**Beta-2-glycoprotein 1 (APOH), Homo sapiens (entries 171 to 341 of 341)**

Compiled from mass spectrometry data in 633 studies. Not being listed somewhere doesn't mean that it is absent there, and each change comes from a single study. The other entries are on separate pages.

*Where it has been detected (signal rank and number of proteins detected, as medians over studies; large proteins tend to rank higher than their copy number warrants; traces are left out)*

- exocrine pancreas parenchyma	#1700 of 5900 (1 study)
- proximal colon	#890 of 1600 (1 study)
- distal colon	#910 of 1600 (1 study)
- type 2 skeletal muscle fibers	#1000 of 1900 (1 study)
- skeletal muscle fibers	#1000 of 1800 (2 studies, 540 to 1500)
- Burkitt lymphoma tumor	#1700 of 4900 (1 study)
- right ventricle myocardium	#1300 of 2600 (1 study)
- tumor	#2000 of 6200 (1 study)
- terminal ileum	#980 of 1500 (1 study)
- ascending colon	#1200 of 2300 (1 study)
- type 1 skeletal muscle fibers	#1100 of 1900 (1 study)
- olfactory mucosa	#1500 of 3300 (1 study)
- lung airway cells	#1000 of 1500 (1 study)
- naive T cells	#2000 of 5400 (1 study)
- honeycomb cyst airway	#1600 of 3500 (1 study)
- cerebral cortex	#2100 of 6200 (2 studies, 1900 to 2300)
- frontal cortex	#1900 of 5100 (2 studies, 1700 to 2200)
- iris	#1400 of 2800 (1 study)
- breast tumor	#1700 of 3700 (6 studies, 720 to 4000)
- soleus muscle	#1900 of 4700 (2 studies, 780 to 3100)
- placental villi	#1600 of 3200 (1 study)
- pancreas	#1900 of 4400 (4 studies, 1400 to 3400)
- dental plaque (microbial community with Homo sapiens)	#1500 of 2500 (1 study)
- pancreatic tumor epithelium	#1700 of 3200 (1 study)
- colorectal adenoma	#2100 of 5200 (2 studies, 2100 to 2200)
- exocrine pancreas	#2500 of 6700 (1 study)
- glioblastoma tumor	#1800 of 3100 (1 study)
- placental villi (Homo sapiens with Zika virus)	#1800 of 3200 (1 study)
- temporal lobe	#1900 of 3800 (1 study)
- Merkel cell carcinoma xenograft tumor (Homo sapiens with Mus musculus)	#3300 of 11000 (1 study)
- cerebellum	#1900 of 3600 (2 studies, 1900 to 2000)
- Huh7 xenograft tumor (Homo sapiens with Mus musculus)	#2200 of 4400 (1 study)
- hippocampus	#2100 of 4100 (2 studies, 2100 to 2200)
- melanoma tumor	#1800 of 2700 (1 study)
- rectal cancer	#2200 of 4000 (1 study)
- esophageal epithelium	#1700 of 2500 (1 study)
- neutrophils	#2500 of 5000 (1 study)
- colon goblet cells	#3000 of 6800 (1 study)
- skin mast cells	#2000 of 2900 (1 study)
- AML cells	#2900 of 6000 (1 study)
- white matter	#2700 of 5200 (2 studies, 1800 to 3600)
- brain	#2800 of 5700 (2 studies, 2600 to 3100)
- olfactory bulb	#2300 of 3300 (1 study)
- acute myeloid leukemia cells	#2600 of 4300 (1 study)
- mobilized peripheral blood CD34+ cells	#3600 of 8300 (1 study)
- pelvis bone marrow	#3000 of 5500 (1 study)
- vertebra bone marrow	#3400 of 5400 (1 study)
- jejunal enterocytes	#4100 of 6200 (1 study)
- mesenchymal stem cells	#5100 of 7500 (1 study)
- prefrontal cortex	#5600 of 8500 (1 study)
- leukemic stem/progenitor cells	#5400 of 7800 (1 study)

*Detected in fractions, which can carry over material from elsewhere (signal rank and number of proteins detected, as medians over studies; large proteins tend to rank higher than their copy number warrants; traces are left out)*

- blood plasma, perchloric acid-soluble fraction	#2 of 660 (1 study)
- HepG2 cells, culture medium	#4 of 1100 (1 study)
- aorta, heparin cation exchange peak	#11 of 1900 (1 study)
- ascites, depleted of abundant proteins	#8 of 420 (1 study)
- cord blood plasma, depleted of abundant proteins	#5 of 140 (1 study)
- synovial fluid, depleted of abundant proteins	#8 of 350 (1 study)
- cerebrospinal fluid, bead-enriched fraction	#14 of 880 (1 study)
- blood plasma, depleted of abundant proteins (Homo sapiens with Salmonella enterica)	#10 of 350 (1 study)
- amniotic fluid, depleted of abundant proteins (Homo sapiens with Human cytomegalovirus)	#17 of 960 (1 study)
- blood plasma, bead-enriched proteins	#13 of 240 (1 study)
- blood plasma, depleted of abundant proteins	#18 of 460 (41 studies, middle half 11 to 28)
- blood serum, depleted of abundant proteins	#18 of 430 (18 studies, middle half 10 to 26)
- pericardial fluid, depleted of abundant proteins	#19 of 380 (1 study)
- adipocytes, extracellular vesicles	#36 of 920 (1 study)
- aqueous humor, depleted of abundant proteins	#31 of 530 (1 study)
- cerebrospinal fluid, depleted of abundant proteins	#39 of 750 (3 studies, 18 to 59)
- primary hepatocytes, culture medium	#43 of 870 (1 study)
- kidney machine perfusate, depleted of abundant proteins	#38 of 600 (1 study)
- blood plasma, extracellular vesicles (Homo sapiens with Leishmania infantum)	#28 of 300 (1 study)
- platelet-rich fibrin bioink secretome, secretome	#19 of 130 (1 study)
- urine, extracellular vesicles	#92 of 2100 (4 studies, 49 to 110)
- blood plasma, HDL	#31 of 200 (1 study)
- vitreous humor, depleted of abundant proteins	#33 of 210 (1 study)
- blood serum, pH 7 aqueous phase fraction	#30 of 170 (1 study)
- aorta, whole extract	#83 of 1200 (1 study)
- breast adipose tissue, extracellular vesicles	#120 of 2300 (1 study)
- leukocyte- and platelet-rich fibrin, culture medium	#75 of 900 (1 study)
- lung, extracellular vesicles	#110 of 1800 (1 study)
- blood plasma, extracellular vesicles	#72 of 740 (15 studies, middle half 44 to 130)
- blood serum, extracellular vesicles	#68 of 580 (2 studies, 59 to 77)
- blood serum, pH 7 detergent phase fraction	#38 of 170 (1 study)
- blood, depleted of abundant proteins	#80 of 710 (1 study)
- urine, light chain extract	#40 of 160 (1 study)
- bone marrow, extracellular vesicles	#100 of 950 (1 study)
- ascites, extracellular vesicles	#130 of 1600 (2 studies, 78 to 180)
- platelets, secretome	#150 of 1900 (1 study)
- atherosclerotic plaque, culture medium	#86 of 470 (1 study)
- skin, cellular extract	#160 of 1500 (1 study)
- blood serum, extracellular vesicles (Homo sapiens with Mycobacterium tuberculosis)	#81 of 390 (1 study)
- ascites, soluble fraction	#83 of 380 (1 study)
- dermis, salt-extractable matrix	#110 of 640 (1 study)
- hemodialysis filter membrane eluate, eluate	#150 of 1000 (1 study)
- aortic valve, core matrisome extract	#130 of 740 (1 study)
- plasma cells, cell surface	#310 of 3500 (1 study)
- placenta, culture medium	#130 of 490 (1 study)
- cerebrospinal fluid, extracellular vesicles	#210 of 1300 (1 study)
- liver, RIPA-soluble fraction	#380 of 2200 (1 study)
- skin, amyloid fibril extract	#370 of 1900 (1 study)
- wound fluid, peptide fraction (<30 kDa filtrate)	#250 of 840 (1 study)
- bronchoalveolar lavage fluid, depleted of abundant proteins	#320 of 1200 (2 studies, 200 to 440)
- retinal pigment epithelium, mitochondria-enriched fraction	#600 of 4100 (1 study)
- amniotic fluid, extracellular vesicles	#560 of 3400 (2 studies, 380 to 730)
- liver, microsomes	#610 of 3800 (1 study)
- liver, low-speed pellet	#700 of 3600 (1 study)
- metastatic melanoma tissue, extracellular vesicles	#1400 of 6000 (1 study)
- spinal cord, synaptoneurosomes	#1400 of 5500 (1 study)
- retina, RIPA buffer extract	#1300 of 4600 (1 study)

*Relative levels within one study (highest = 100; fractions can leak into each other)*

- hepatocytes 100, Kupffer cells 16
- dermis 100, subcutis 49, stratum corneum 12, epidermis 5
- skull 100, vertebra 49, pelvis 34
- stromal vascular fraction 100, white adipose tissue 98, adipocytes 19
- fractions of blood plasma: depleted of abundant proteins 100, whole 25, extracellular vesicles 19
- blood plasma 100, dermal interstitial fluid 37, red blood cells 1
- fractions of aorta: whole extract 100, anion exchange late peak 3, anion exchange early peak 3
- fractions of aorta: heparin cation exchange peak 100, whole extract 6, anion exchange late peak 1

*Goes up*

- blood plasma of children; MIS-C fully recovered vs MIS-C acute stage: 1.7-fold (n=8)
- serum from human adults depleted of abundant proteins; 4 months after COVID-19 vs acute phase: 1.5-fold (n=16)
- cerebrospinal fluid from human patients; subarachnoid hemorrhage vs control: 1.9-fold (n=4)
- formalin-fixed paraffin-embedded endomyocardial biopsies from human heart; ATTR amyloidosis vs AL amyloidosis: 1.8-fold (n=28)
- formalin-fixed paraffin-embedded pancreas tissue from people; acinar cell carcinoma vs normal: 1.6-fold (n=9)
- formalin-fixed paraffin-embedded pancreas tissue from people; pancreatic ductal adenocarcinoma vs normal: 3.5-fold (n=9)
- hemoglobin-depleted erythrocyte ghosts from human donor blood; blood frozen at -80 °C for 21 days vs fresh, ghosts: 5.8-fold (n=3)
- erythrocyte membrane vesicles extruded from ghosts of human donor erythrocytes; blood frozen at -80 °C for 21 days vs fresh, extruded vesicles: 8.8-fold (n=3)
- erythrocyte membrane vesicles from human donor erythrocytes, purified by ultracentrifugation on a citrate cushion; blood frozen at -80 °C for 21 days vs fresh, ultracentrifuged vesicles: 15-fold (n=3)
- sputum of adults and adolescents; primary ciliary dyskinesia vs cystic fibrosis before therapy: 4.3-fold (n=29)
- formalin-fixed paraffin-embedded testis biopsies from men with azoospermia; Sertoli cell only syndrome vs obstructive azoospermia with normal spermatogenesis: 1.8-fold (n=9)
- urine of adult people; CKD stage 3 vs healthy controls: 2.8-fold (n=6)
- urine of adult people; CKD stage 5 vs healthy controls: 6.6-fold (n=6)
- urine of adult people; CKD stage 5 vs CKD stage 1: 5.8-fold (n=9)
- urine of people in living kidney transplantation; recipients 4 weeks after transplantation vs donors before transplantation: 4.9-fold (n=23)
- urine of people in living kidney transplantation; recipients 1 year after transplantation vs donors before transplantation: 2.5-fold (n=4)
- tissue-engineered human veins; reconditioning with whole blood vs decellularized: 3.8-fold (n=15)

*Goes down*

- adrenal gland tissue from children; adrenocortical tumour vs normal adrenal tissue: 3-fold (n=32)
- plasma-derived extracellular vesicles from patients with visceral leishmaniasis; 1 month after liposomal amphotericin B treatment vs active disease before treatment: 2-fold (n=3, technical repeats)
- large extracellular vesicles isolated from blood plasma of healthy adults; 7 days storage vs immediate processing, citrate tube: 14-fold (n=3)
- extracellular vesicles isolated from human blood plasma; severe vs mild COVID-19: 1.7-fold (n=8)
- high-abundance-protein-depleted serum from adult humans; COVID-19 patients vs healthy controls: 1.3-fold (n=7)
- surgically resected breast tissue from patients with triple-negative breast cancer; triple-negative breast tumor vs matched adjacent non-tumor tissue: 2-fold (n=9)
- human carotid artery tissue; complicated lesion vs atheromatous plaque: 3.5-fold (n=5)
- purified Chlamydia trachomatis L2 elementary bodies after incubation with human serum; normal human serum vs heat-inactivated human serum: 2.8-fold (n=3)
- 3D spheroids of primary human hepatocytes; serum-free substitute vs fetal bovine serum at seeding, 1 week culture: 1.6-fold (n=4)
- adjacent non-tumour kidney tissue from patients with chromophobe renal cell carcinoma; chromophobe renal cell carcinoma tumour vs adjacent healthy kidney tissue: 2.7-fold (n=10)
- RIPA-soluble protein fraction of human liver tissue; severe alcohol-related hepatitis vs healthy liver: 1.9-fold (n=11)
- RIPA-soluble protein fraction of human liver tissue; alcohol-related cirrhosis vs healthy liver: 1.7-fold (n=11)
- surgically resected lung tissue from lung adenocarcinoma patients; lung adenocarcinoma vs matched adjacent normal lung: 3.1-fold (n=22)
- lung tissue of non-small cell lung cancer patients; lung tumor vs normal tumor-adjacent tissue: 2-fold (n=25)
- airway cells laser-microdissected from human lung tissue sections; fibrotic honeycomb airways vs non-fibrotic control airways: 1.6-fold (n=6)
- WHO grade I meningioma tumour tissue from patients; formalin-fixed paraffin-embedded vs fresh frozen preservation: 3.3-fold (n=8)
- prostate tissue from men after radical prostatectomy; prostate cancer (all five grades pooled) vs benign prostatic hyperplasia: 4.1-fold (n=5)
- skin biopsies of human volunteers and psoriasis patients; psoriatic lesional skin vs healthy skin: 2.4-fold (n=5)

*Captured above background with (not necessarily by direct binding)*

- streptavidin-bead pull-downs from pooled human blood plasma; OxPAPC liposome pull-down vs PAPC liposome pull-down, CHAPS eluate: 2.3-fold (n=3)
- human serum proteins bound to AmBisome liposomes; UV photo-crosslinked vs non-crosslinked: 5.3-fold (n=6, technical repeats)

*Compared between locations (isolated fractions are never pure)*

- Homo sapiens extracellular vesicles; adipocyte-fraction EVs vs stromal vascular fraction EVs: 76-fold higher (n=11)
- Homo sapiens; primary adipocytes vs stromal vascular fraction: 5.4-fold lower (n=7)
- guanidine-HCl extracts of thoracic aortic aneurysm tissue from patients; anion exchange late peak vs protein extract: 26-fold lower (n=3)
- guanidine-HCl extracts of thoracic aortic aneurysm tissue from patients; anion exchange early peak vs protein extract: 32-fold lower (n=3)
- guanidine-HCl extracts of thoracic aortic aneurysm tissue from patients; heparin cation exchange peak vs protein extract: 13-fold higher (n=4)
- Homo sapiens ascites; EV-rich SEC fraction vs bulk protein SEC fraction: 3.2-fold lower (n=12)
- Homo sapiens blood plasma; extracellular vesicles vs neat plasma: 88-fold higher (n=2, technical repeats)
- extracellular vesicles isolated by density gradient from postmortem brain tissue of individuals with Alzheimer's disease; density fraction 4 (endo-lysosomal-enriched EVs) vs fraction 1 (plasma membrane-enriched EVs): 2.8-fold lower (n=8)
- washed milk fat globules from human breast milk; milk fat globule membrane fraction vs intact milk fat globules: 3.7-fold lower (n=12)
- archival FFPE triple-negative breast cancer tissue, laser-microdissected cellular neighborhoods; immune-enriched vs tumor-enriched cellular neighborhood: 3.9-fold higher (n=4)
- Homo sapiens cerebrospinal fluid; extracellular vesicles vs input CSF: 3.5-fold lower (n=2, technical repeats)
- Homo sapiens; hepatic stellate cells vs hepatocytes: quantified only in Hepatocytes (n=3)
- Homo sapiens; liver sinusoidal endothelial cells vs hepatocytes: quantified only in Hepatocytes (n=3)
- Homo sapiens; stroma vs tumor epithelium: 4.8-fold higher (n=15)
- Homo sapiens; red blood cells vs dermal interstitial fluid: 1000-fold lower (n=5)
- Homo sapiens; skull vs pelvis: 2.9-fold higher (n=15)
- Homo sapiens; skull vs vertebra: 2-fold higher (n=15)
- Homo sapiens; subacromial bursa vs supraspinatus tendon: 2.5-fold lower (n=7)